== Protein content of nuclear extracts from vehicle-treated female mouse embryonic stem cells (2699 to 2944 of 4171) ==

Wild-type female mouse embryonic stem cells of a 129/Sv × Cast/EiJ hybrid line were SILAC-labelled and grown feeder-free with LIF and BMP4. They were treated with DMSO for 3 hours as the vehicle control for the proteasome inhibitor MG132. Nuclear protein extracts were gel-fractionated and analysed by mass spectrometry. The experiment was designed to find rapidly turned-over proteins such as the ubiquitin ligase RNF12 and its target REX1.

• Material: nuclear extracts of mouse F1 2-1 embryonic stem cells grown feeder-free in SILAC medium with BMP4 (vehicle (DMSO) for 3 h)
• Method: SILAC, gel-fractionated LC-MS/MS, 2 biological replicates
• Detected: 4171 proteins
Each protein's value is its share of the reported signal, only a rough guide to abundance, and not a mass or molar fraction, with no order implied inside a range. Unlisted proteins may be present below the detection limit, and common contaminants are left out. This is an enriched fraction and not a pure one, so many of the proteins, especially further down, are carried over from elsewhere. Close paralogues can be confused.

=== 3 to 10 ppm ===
Gene name	Usual location
2700097O09Rik	
Abhd10	mitochondrion
Abr	cell projection and dendritic spine
Acadl	mitochondrion
Acat1	mitochondrion
Acot13	cytoplasm and cytosol
Ado	
Ahcyl1	endoplasmic reticulum and cytoplasm
Ahdc1	nucleus and chromosome
Akr1b10	
Akr7a2	mitochondrion and Golgi
Ankmy2	cell projection and cilium
Arfgef1	cytoplasm and perinuclear region
Arfip2	Golgi
Arih2	nucleus and cytoplasm
Arl6	cell projection and cilium membrane
Aspm	cytoplasm and cytoskeleton
Atp2b1/Atp2b4	cell membrane and basolateral cell membrane
Atp5f1d	mitochondrion
Atp5mf	mitochondrion
Atpaf2	mitochondrion
Babam2	cytoplasm and nucleus
Banp	nucleus and cytoplasm
Bcap31	endoplasmic reticulum
Bcas3	nucleus and cytoplasm
Carmil1	cytoplasm and cytoskeleton
Cc2d1b	nucleus
Cd2ap	cytoplasm and cytoskeleton
Cdc20	cytoplasm and cytoskeleton
Cdc27	nucleus and cytoplasm
Cdc42bpb	cytoplasm and cell membrane
Cdkn2aip	nucleus and nucleoplasm
Cep55	cytoplasm and cytoskeleton
Chaf1b	nucleus and cytoplasm
Chchd4	mitochondrion
Chchd5	mitochondrion
Chtf18	nucleus
Clpb	mitochondrion
Clptm1	membrane
Cobl	cell membrane and cytoplasm
Cog1	Golgi
Cog3	
Cox17	mitochondrion and cytoplasm
Cradd	cytoplasm and nucleus
Crcp	nucleus and cell membrane
Crlf3	cytoplasm
Crot	peroxisome
Crtap	secreted and extracellular space
Cryzl1	early endosome
Cyct	mitochondrion
Cyfip2	cytoplasm and nucleus
Dctd	
Dctn5	cytoplasm and cytoskeleton
Dcxr	membrane and apical cell membrane
Ddx55	nucleus and nucleoplasm
Deptor	lysosome
Dgcr8	nucleus and nucleolus
Dis3l2	cytoplasm and p-body
Dlg1	cell membrane and basolateral cell membrane
Dnaja3	mitochondrion and cytoplasm
Dnajc3	endoplasmic reticulum
Dnttip2	nucleus and nucleolus
Dop1b	early endosome membrane and Golgi
Dpm1	endoplasmic reticulum
Dtd1	nucleus and cytoplasm
Ech1	mitochondrion and peroxisome
Eif1b	
Eif3j2	cytoplasm
Elovl1	endoplasmic reticulum
Eps15	cytoplasm and cell membrane
Esyt2	cell membrane and endoplasmic reticulum
Exosc1	nucleus and nucleolus
Frrs1	
Fto	nucleus and cytoplasm
Fuca1	lysosome
Gabpa	nucleus
Gale	
Galm	cytoplasm
Galt	
Gfm2	mitochondrion
Gipc1	cytoplasm and membrane
Gla	lysosome
Gm45808	
Gmfg	
Gmnn	cytoplasm and nucleus
Gnl2	nucleus and nucleolus
Gnpda2	cytoplasm
Gorasp2	Golgi and endoplasmic reticulum
Gpn3	
Grk6/Grk5	membrane
Gtf3c5	nucleus
Hagh	mitochondrion and cytoplasm
Hddc2	
Hgh1	
Hirip3	nucleus
Hkdc1	cytoplasm and mitochondrion
Hmg20b	nucleus and chromosome
Htra2	mitochondrion
Ints10	nucleus
Ints14	nucleus
Kat7	nucleus and chromosome
Kif20a	Golgi and cytoplasm
Klf4	nucleus and cytoplasm
Kmt2c	nucleus
Ktn1	endoplasmic reticulum
Lamp1	lysosome and endosome membrane
Lhpp	cytoplasm and nucleus
Ltv1	
Map1lc3a	endomembrane system and cytoplasmic vesicle
Mapre2	cytoplasm and cytoskeleton
Med11	nucleus
Med12	nucleus
Mettl5	nucleus and presynapse
Mgmt	nucleus
Mlh1	nucleus and chromosome
Mpg	cytoplasm and mitochondrion
Mpi	cytoplasm
Mpnd	
Mrpl1	mitochondrion
Mrpl12	mitochondrion
Mrpl14	mitochondrion
Mrpl19	mitochondrion
Mrps15	mitochondrion
Mrps26	mitochondrion
Mrps27	cytoplasm and mitochondrion
Mrps9	mitochondrion
Msi2	cytoplasm
Msto1	mitochondrion and cytoplasm
Mtm1	cytoplasm and cell membrane
Mtmr7	cytoplasm and endomembrane system
Mtr	cytoplasm
Mvd	cytoplasm
Myo1e	cytoplasm and cell junction
Naa38	cytoplasm and nucleus
Naaa	lysosome and membrane
Nacc1	nucleus and cytoplasm
Ncapg2	nucleus
Ncor1	nucleus
Ndc1	nucleus and nuclear pore complex
Ndufv2	mitochondrion
Necap2	cytoplasmic vesicle and clathrin-coated vesicle membrane
Nol11	nucleus and nucleolus
Nsdhl	endoplasmic reticulum and lipid droplet
Nt5c3b	cytoplasm
Ntan1	cytoplasm
Ntpcr	
Nudt14	cytoplasm
Nudt4	cytoplasm
Nufip2	nucleus and cytoplasm
Odf2	cytoplasm and cytoskeleton
Ogfod1	cytoplasm and nucleus
Pcnt	cytoplasm and cytoskeleton
Pde6d	cytoplasm and cytosol
Pdpk1	cytoplasm and nucleus
Pgam5	mitochondrion
Phf6	nucleus and nucleolus
Pih1d1	nucleus
Pik3r4	late endosome and cytoplasmic vesicle
Pkn2	cytoplasm and nucleus
Pla2g15	secreted and lysosome
Plekhg4	
Plod1	rough endoplasmic reticulum membrane
Plp2	membrane
Pnisr	nucleus
Pnpo	
Polr2f	nucleus and nucleolus
Polr3e	nucleus
Pop4	nucleus and nucleolus
Pop5	nucleus and nucleolus
Ppip5k2	cytoplasm and cytosol
Prcp	lysosome
Prpf39	nucleus
Psmb10	cytoplasm and nucleus
Ptp4a1	cell membrane and early endosome
Ptpn6	cytoplasm and nucleus
Ptprf	membrane
Pum1	cytoplasm and p-body
Pum3	nucleus and nucleolus
Pwp1	nucleus and nucleolus
Pxdn	secreted and extracellular space
QNG1	
Rab8a	cell membrane and Golgi
Rad51	nucleus and cytoplasm
Rad54l2	nucleus
Rangrf	nucleus and cytoplasm
Rbbp9	
Rbfox2/Rbfox1	nucleus and cytoplasm
Rbis	nucleus and nucleolus
Rbm38/Rbm24	cytoplasm and cytosol
Rbm45	cytoplasm and nucleus
Rbm6	
Rbmx2	nucleus
Rcn2	endoplasmic reticulum
Relch	recycling endosome and Golgi
Rheb	endomembrane system and lysosome
Ric8a	cytoplasm and cell cortex
Rnf17	cytoplasm and nucleus
Rnf40	nucleus
Rreb1	nucleus
Rrp36	nucleus and nucleolus
Rrs1	nucleus and nucleolus
Ryr3	sarcoplasmic reticulum membrane
Scyl2	cytoplasmic vesicle and clathrin-coated vesicle
Sec61b	endoplasmic reticulum
Sec61g	endoplasmic reticulum
Sfswap	nucleus
Shq1	cytoplasm and cytosol
Ska2	cytoplasm and cytoskeleton
Slc6a11	cell membrane
Slirp	mitochondrion and nucleus
Smarca2	nucleus
Smc5	nucleus and chromosome
Smpdl3b	secreted and cell membrane
Smurf1	cytoplasm and cell membrane
Snap23	cell membrane and synapse
Snapin	membrane and cytoplasm
Srsf4	nucleus
Stag1	nucleus and chromosome
Stard5	
Strip1	cytoplasm
Syf2	nucleus
Tanc1	postsynaptic density
Telo2	cytoplasm and membrane
Tia1	nucleus and cytoplasm
Tm9sf4	membrane and Golgi
Tnks1bp1	nucleus and cytoplasm
Tns3	cell junction and focal adhesion
Tomm20	mitochondrion
Tor1b	endoplasmic reticulum and nucleus
Trappc2	cytoplasm and perinuclear region
Ttc39b	
Ttc5	nucleus and cytoplasm
Tubgcp2	cytoplasm and cytoskeleton
Txnip	cytoplasm
Ube2r2	
Ubp1	nucleus
Uqcrc1	mitochondrion
Vcpip1	nucleus and cytoplasm
Vcpkmt	cytoplasm
Wasl	cytoplasm and cytoskeleton
Yars2	mitochondrion
Zc3hav1	cytoplasm and nucleus
Zdbf2	
Zfp987	
Znf593	nucleus and nucleolus
Zranb3	nucleus and chromosome